**rpsR – Small ribosomal subunit protein bS18 in Clostridioides difficile [Q181R4]**

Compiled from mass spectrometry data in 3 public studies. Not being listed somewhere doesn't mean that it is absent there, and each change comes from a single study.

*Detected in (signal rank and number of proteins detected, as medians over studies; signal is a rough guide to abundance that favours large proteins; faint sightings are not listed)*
• cultured cells — no. 100 of 1600 (3 studies, 85 to 510)
• cultured cells (Clostridioides difficile with Agathobacter rectalis) — no. 350 of 1700 (1 study)

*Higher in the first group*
• co-culture with Agathobacter rectalis vs mono-culture, in Clostridioides difficile 630 grown anaerobically in mGAM medium: 1.5-fold (n=4)